COPG1, Coatomer subunit gamma in Felis catus

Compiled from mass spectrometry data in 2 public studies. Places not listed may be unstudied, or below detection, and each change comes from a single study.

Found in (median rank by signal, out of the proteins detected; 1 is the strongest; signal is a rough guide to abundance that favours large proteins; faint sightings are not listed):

renal medulla  #210 of 2400 (1 study)
renal cortex  #260 of 2600 (1 study)
oocytes  #520 of 3200 (1 study)